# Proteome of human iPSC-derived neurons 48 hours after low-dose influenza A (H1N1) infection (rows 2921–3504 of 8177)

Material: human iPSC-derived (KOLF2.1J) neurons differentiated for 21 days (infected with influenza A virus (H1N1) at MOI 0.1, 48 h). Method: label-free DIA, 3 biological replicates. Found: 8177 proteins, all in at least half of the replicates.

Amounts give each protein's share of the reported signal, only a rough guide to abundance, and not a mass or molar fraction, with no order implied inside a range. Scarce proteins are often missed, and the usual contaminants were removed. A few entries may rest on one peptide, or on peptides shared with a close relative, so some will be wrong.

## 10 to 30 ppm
gene	protein_id
ABCA3	Q99758
ABCD1	P33897
ABCD3	P28288
ABCF3	Q9NUQ8
ABHD11	Q8NFV4
ABHD6	Q9BV23
ABLIM2	Q6H8Q1
ACOT8	O14734
ACOX1	Q15067
ACSL6	Q9UKU0
ACTR3B/ACTR3C	Q9P1U1
ACVR2A/ACVR2B	P27037
ADGRL1	O94910
ADGRL3	Q9HAR2
ADNP	Q9H2P0
ADSS1	Q8N142
AGO1	Q9UL18
AGPAT5	Q9NUQ2
AIG1	Q9NVV5
AKAP8L	Q9ULX6
AKAP9	Q99996
AKT3	Q9Y243
ALDH1L1/ALDH1L2	O75891
ALG2	Q9H553
ALG5	Q9Y673
ALK	Q9UM73
ALMS1	Q8TCU4
ALS2	Q96Q42
AMT	P48728
ANKHD1/ANKRD17	Q8IWZ3
ANKRD50	Q9ULJ7
ANOS1	P23352
ANTXR1/ANTXR2	Q9H6X2
APBB1	O00213
APIP	Q96GX9
ARFGEF3	Q5TH69
ARHGAP12	Q8IWW6
ARHGAP39	Q9C0H5
ARHGEF11	O15085
ARHGEF18	Q6ZSZ5
ARHGEF2	Q92974
ARID1A	O14497
ARID1B	Q8NFD5
ARL2BP	Q9Y2Y0
ARL4C	P56559
ARMC9	Q7Z3E5
ARMH3	Q5T2E6
ARPC1B	O15143
ASCC2	Q9H1I8
ASCC3	Q8N3C0
ATE1	O95260
ATG2B	Q96BY7
ATOX1	O00244
ATP2B3	Q16720
ATP2C1	P98194
ATP6AP2	O75787
ATP6V1F	Q16864
ATPAF2	Q8N5M1
ATRX	P46100
AVL9	Q8NBF6
B4GAT1	O43505
BABAM1	Q9NWV8
BAIAP2	Q9UQB8
BAX	Q07812
BDH1	Q02338
BRCC3	P46736
BSN	Q9UPA5
BTBD17	A6NE02
BTF3	P20290
BYSL	Q13895
C1QTNF4	Q9BXJ3
C2CD2L	O14523
CAMLG	P49069
CAND2	O75155
CARMIL3	Q8ND23
CASKIN1	Q8WXD9
CCDC43	Q96MW1
CCDC51	Q96ER9
CDC16	Q13042
CDC23	Q9UJX2
CDC42EP4	Q9H3Q1
CDH13	P55290
CDK11B/CDK11A	P21127
CELSR3	Q9NYQ7
CEP97	Q8IW35
CERS4	Q9HA82
CERT1	Q9Y5P4
CES1	P23141
CFDP1	Q9UEE9
CHERP	Q8IWX8
CHMP1B	Q7LBR1
CHTOP	Q9Y3Y2
CLCN4	P51793
CLDN6	P56747
CLDND1	Q9NY35
CLIP3	Q96DZ5
CLNS1A	P54105
CLPX	O76031
CLTCL1	P53675
CLVS1	Q8IUQ0
CNNM2	Q9H8M5
CNR1	P21554
COASY	Q13057
COG2	Q14746
COLGALT1	Q8NBJ5
COMTD1	Q86VU5
CPSF2	Q9P2I0
CPT1C	Q8TCG5
CPVL	Q9H3G5
CRNKL1	Q9BZJ0
CRYZL1	O95825
CSNK1G1	Q9HCP0
CSTF1	Q05048
CSTF3	Q12996
CTSA	P10619
CTSL	P07711
CTTNBP2NL	Q9P2B4
CYFIP1	Q7L576
CYLD	Q9NQC7
CYRIA	Q9H0Q0
DACH1	Q9UI36
DCBLD2	Q96PD2
DCC	P43146
DCP1A	Q9NPI6
DDHD2	O94830
DGKE	P52429
DHRS7B	Q6IAN0
DHTKD1	Q96HY7
DHX29	Q7Z478
DHX57	Q6P158
DISP2	A7MBM2
DMXL1	Q9Y485
DNAJB4	Q9UDY4
DNAJC10	Q8IXB1
DNAJC7	Q99615
DNAJC9	Q8WXX5
DNER	Q8NFT8
DNMT3A	Q9Y6K1
DOCK4	Q8N1I0
DPF2/DPF1/KAT6B/…	Q92785
DPP7	Q9UHL4
DR1	Q01658
DTNA	Q9Y4J8
DUSP12	Q9UNI6
DVL1	O14640
EARS2	Q5JPH6
ECHDC1	Q9NTX5
EEA1	Q15075
EHBP1	Q8NDI1
EIPR1	Q53HC9
ELP3	Q9H9T3
EMC4	Q5J8M3
EMC6	Q9BV81
EML2	O95834
EML6	Q6ZMW3
EPB41L2	O43491
EPHA6/EPHA5/EPHA3	Q9UF33
EPHB1	P54762
EPN1	Q9Y6I3
EPN2	O95208
ERC2	O15083
ERG28	Q9UKR5
ERH	P84090
ERLEC1	Q96DZ1
ERMP1	Q7Z2K6
ESYT2	A0FGR8
EVI5L	Q96CN4
EXOSC4	Q9NPD3
EXOSC8	Q96B26
FABP6	P51161
FAM171B	Q6P995
FBXL15	Q9H469
FBXL18	Q96ME1
FBXO7	Q9Y3I1
FERRY3	Q9NQ89
FHIP2A	Q5W0V3
FITM2	Q8N6M3
FLNB	O75369
FMC1	Q96HJ9
FNBP1	Q96RU3
FOXRED1	Q96CU9
FRG1	Q14331
G6PC3	Q9BUM1
GABBR2	O75899
GABRB3	P28472
GAK	O14976
GAN	Q9H2C0
GBA2	Q9HCG7
GCH1	P30793
GDE1	Q9NZC3
GEMIN5	Q8TEQ6
GFOD2	Q3B7J2
GIGYF2	Q6Y7W6
GIPC1/GIPC3	O14908
GLDC	P23378
GLUL	P15104
GLYR1	Q49A26
GMIP	Q9P107
GNB5	O14775
GNE	Q9Y223
GNL3	Q9BVP2
GOLGA3	Q08378
GOLGA7/GOLGA7B	Q7Z5G4
GOLPH3	Q9H4A6
GOSR2	O14653
GRPEL1	Q9HAV7
GTF3C1	Q12789
GTPBP4	Q9BZE4
GUCY1B1	Q02153
GYG1	P46976
GYG2	O15488
HCCS	P53701
HCN3/HCN1/HCN4	Q9P1Z3
HDDC2	Q7Z4H3
HECTD3	Q5T447
HERC1	Q15751
HIKESHI	Q53FT3
HLCS	P50747
HMG20A	Q9NP66
HMGN4	O00479
HOMER1	Q86YM7
HSPA14	Q0VDF9
HYCC2	Q8IXS8
IDE	P14735
IFT25	Q9Y547
IGSF8	Q969P0
ILKAP	Q9H0C8
INPP5A	Q14642
ISL1	P61371
ITPK1	Q13572
IWS1	Q96ST2
JAM3	Q9BX67
JMJD6	Q6NYC1
JMJD7	P0C870
JPT2	Q9H910
KALRN	O60229
KAZN	Q674X7
KCMF1	Q9P0J7
KCTD12	Q96CX2
KDM3B	Q7LBC6
KDSR	Q06136
KGD4	P82909
KHDRBS3	O75525
KIFBP	Q96EK5
KLHL9/KLHL13	Q9P2J3
KPNA7	A9QM74
KRT18	P05783
L2HGDH	Q9H9P8
LEMD2	Q8NC56
LGI2	Q8N0V4
LIMS1	P48059
LIPA	P38571
LPCAT3	Q6P1A2
LPCAT4	Q643R3
LPGAT1	Q92604
LRCH2	Q5VUJ6
LRRC4	Q9HBW1
M6PR	P20645
MACROD2	A1Z1Q3
MAGI2	Q86UL8
MAL2	Q969L2
MAP2K7	O14733
MAT1A	Q00266
MBOAT7	Q96N66
MCCC1	Q96RQ3
MCM2	P49736
MCM3	P25205
MCM4	P33991
MCM7	P33993
MEMO1	Q9Y316
MET	P08581
METTL13	Q8N6R0
METTL14	Q9HCE5
METTL9	Q9H1A3
MEX3B/MEX3C/MEX3D/…	Q6ZN04
Mgu	P10746
MICAL3	Q7RTP6
MLYCD	O95822
MOB2	Q70IA6
MOB3A	Q96BX8
MON2	Q7Z3U7
MORC2	Q9Y6X9
MPI	P34949
MRE11	P49959
MROH1	Q8NDA8
MRPL2	Q5T653
MRPL20	Q9BYC9
MRPL21	Q7Z2W9
MRPL23	Q16540
MRPL27	Q9P0M9
MRPL48	Q96GC5
MRPL54	Q6P161
MRPS15	P82914
MRPS18A	Q9NVS2
MRPS30	Q9NP92
MRPS31	Q92665
MRPS35	P82673
MRPS6	P82932
MT-ATP8	P03928
MTOR	P42345
MTRES1	Q9P0P8
MTX1	Q13505
MYBBP1A	Q9BQG0
MYCBP2	O75592
MYO6	Q9UM54
NAA25	Q14CX7
NAA30	Q147X3
NAA35	Q5VZE5
NADK2	Q4G0N4
NAGA	P17050
NAP1L5	Q96NT1
NCK1	P16333
NCSTN	Q92542
NELFCD	Q8IXH7
NEMF	O60524
NF2	P35240
NGLY1	Q96IV0
NLGN3	Q9NZ94
NOSIP	Q9Y314
NRBP2	Q9NSY0
NT5C3A	Q9H0P0
NT5C3B	Q969T7
NT5DC1	Q5TFE4
NT5DC3	Q86UY8
NTMT1	Q9BV86
NTNG2	Q96CW9
NUCKS1	Q9H1E3
NUDCD2	Q8WVJ2
NUDT14	O95848
NUDT19	A8MXV4
NUP133	Q8WUM0
NUP214	P35658
NUP37	Q8NFH4
NUP43	Q8NFH3
NUP54	Q7Z3B4
NUP85	Q9BW27
NUP88	Q99567
OGDHL	Q9ULD0
OGFR	Q9NZT2
OPTN	Q96CV9
OSBP2	Q969R2
OSBPL1A	Q9BXW6
OVCA2	Q8WZ82
PAK4	O96013
PAK5/PAK4	Q9P286
PANK1	Q8TE04
PCDHA2/PCDHA5	Q9Y5H9
PCYT1A	P49585
PDCD2L	Q9BRP1
PDCL	Q13371
PDS5B	Q9NTI5
PDZRN3	Q9UPQ7
PEA15	Q15121
PES1	O00541
PEX5	P50542
PFDN4	Q9NQP4
PFKFB4	Q16877
PGRMC2	O15173
PHACTR4	Q8IZ21
PHAF1	Q9BSU1
PHF14	O94880
PHF6	Q8IWS0
PHYHIP	Q92561
PIAS4	Q8N2W9
PIGT	Q969N2
PIK3CA	P42336
PIK3R1	P27986
PIP4P1	Q86T03
PITPNM2	Q9BZ72
PLCB3	Q01970
PLCB4	Q15147
PLEKHA1	Q9HB21
PLEKHA6	Q9Y2H5
PLEKHA8	Q96JA3
PLRG1	O43660
PMM2	O15305
PNPLA6	Q8IY17
POFUT1	Q9H488
POGLUT1	Q8NBL1
POGZ	Q7Z3K3
POLB	P06746
POLDIP3	Q9BY77
POLR2A	P24928
POLR2B	P30876
POLR2E	P19388
POMGNT2	Q8NAT1
POMK	Q9H5K3
PPIL4	Q8WUA2
PPP1R12A	O14974
PPP1R8	Q12972
PPP6R1	Q9UPN7
PPT2	Q9UMR5
PRP4K	Q13523
PRPF3	O43395
PRPF38B	Q5VTL8
PRRC2A	P48634
PRRC2C	Q9Y520
PSD3	Q9NYI0
PSMD9	O00233
PSME2	Q9UL46
PSME4	Q14997
PSMG1	O95456
PTBP3/PTBP1	O95758
PTDSS2	Q9BVG9
PTGFRN	Q9P2B2
PTK7	Q13308
PTPN12	Q05209
PTPN5	P54829
PTPRA	P18433
PTPRG	P23470
PTPRO	Q16827
PUM1	Q14671
PVR	P15151
QTRT2	Q9H974
RAB24	Q969Q5
RABEP1	Q15276
RABGAP1L	Q5R372
RABGEF1	Q9UJ41
RABL2A/RABL2B	Q9UBK7
RAF1	P04049
RANBP2/RGPD5/RGPD8	P49792
RANBP3	Q9H6Z4
RASGRP2	Q7LDG7
RBBP7	Q16576
RBM10/RBM5	P98175
RBM15	Q96T37
RBM26	Q5T8P6
RBM5	P52756
RBMXL1	Q96E39
RCN1	Q15293
RDH13	Q8NBN7
RDH14	Q9HBH5
RETREG2	Q8NC44
RETSAT	Q6NUM9
REXO2	Q9Y3B8
RFC4	P35249
RFC5	P40937
RFT1	Q96AA3
RGS12	O14924
RIMBP2	O15034
RIMOC1	A6NDU8
RIPOR1	Q6ZS17
RNF20	Q5VTR2
RNGTT	O60942
ROCK2	O75116
RPA1	P27694
RPF2	Q9H7B2
RPS6KA1	Q15418
RPTOR	Q8N122
RUFY1	Q96T51
SAFB2	Q14151
SART1	O43290
SCAI	Q8N9R8
SCAPER	Q9BY12
SCG2	P13521
SCO1	O75880
SCO2	O43819
SCOC	Q9UIL1
SDK1	Q7Z5N4
SEC23B	Q15437
SEC61G	P60059
SELENOW	P63302
SEMA7A	O75326
SERPINB6/SERPINB8	P35237
SERPINI1	Q99574
SETD3	Q86TU7
SFMBT1	Q9UHJ3
SH2B1	Q9NRF2
SH2B2	O14492
SH3BP4	Q9P0V3
SH3GL2	Q99962
SHANK2	Q9UPX8
SHC3	Q92529
SIGMAR1	Q99720
SIPA1L2	Q9P2F8
SIRPB1/SIRPA	Q5TFQ8
SKIC3	Q6PGP7
SLAIN2	Q9P270
SLC12A6	Q9UHW9
SLC23A2	Q9UGH3
SLC25A14	O95258
SLC25A23	Q9BV35
SLC25A36	Q96CQ1
SLC25A46	Q96AG3
SLC35A4	L0R6Q1
SLC35F1	Q5T1Q4
SLTM	Q9NWH9
SMARCE1	Q969G3
SMC1A	Q14683
SMCHD1	A6NHR9
SMG8	Q8ND04
SMPD3	Q9NY59
SMYD5	Q6GMV2
SNCB	Q16143
SNF8	Q96H20
SNRPB2	P08579
SNW1	Q13573
SNX15	Q9NRS6
SOS2/SOS1	Q07890
SPOCK1	Q08629
SPTLC1	O15269
SSBP3/SSBP2/SSBP4	Q9BWW4
STAM	Q92783
STAT1	P42224
STK38	Q15208
STX5	Q13190
SUN2	Q9UH99
SUPT5H	O00267
SURF6	O75683
SV2B	Q7L1I2
SYMPK	Q92797
SYT13	Q7L8C5
TAB1	Q15750
TARS2	Q9BW92
TBC1D15	Q8TC07
TCEAL2	Q9H3H9
TECPR1	Q7Z6L1
TENM2	Q9NT68
TERF2IP	Q9NYB0
TFB1M	Q8WVM0
TGFBRAP1	Q8WUH2
THNSL1	Q8IYQ7
THOC2	Q8NI27
THOP1	P52888
THUMPD3	Q9BV44
TIGAR	Q9NQ88
TLCD3B	Q71RH2
TLE1/TLE4	Q04724
TMEM160	Q9NX00
TMEM198	Q66K66
TMEM245	Q9H330
TMEM256	Q8N2U0
TMEM41B	Q5BJD5
TMEM87A	Q8NBN3
TMSB15B/TMSB15A	P0CG35
TOR1A	O14656
TPMT	P51580
TPRG1L	Q5T0D9
TPRKB	Q9Y3C4
TRAF6	Q9Y4K3
TRAPPC6B	Q86SZ2
TRIQK	Q629K1
TRIR	Q9BQ61
TSC22D2	O75157
TSPAN18	Q96SJ8
TTC28	Q96AY4
TTC7B	Q86TV6
TTC9C	Q8N5M4
TTL	Q8NG68
TUBGCP3	Q96CW5
TUSC2	O75896
TXNRD2	Q9NNW7
UAP1	Q16222
UBE2R2/CDC34	Q712K3
UBE4A	Q14139
UBQLN4	Q9NRR5
UBXN4	Q92575
UBXN7	O94888
UFL1	O94874
VASP	P50552
VMP1	Q96GC9
VPS26C	O14972
VPS28	Q9UK41
VPS35L	Q7Z3J2
VPS39	Q96JC1
VRK1	Q99986
WDR41	Q9HAD4
WDR45	Q9Y484
WDR5	P61964
WNK3	Q9BYP7
XXYLT1	Q8NBI6
YARS2	Q9Y2Z4
YIF1A	O95070
YIF1B	Q5BJH7
YIPF5	Q969M3
YME1L1	Q96TA2
YTHDC1	Q96MU7
ZC3H4	Q9UPT8
ZC3H7B	Q9UGR2
ZNF428	Q96B54
ZNF579	Q8NAF0
ZRANB2	O95218
ZW10	O43264
ZZEF1	O43149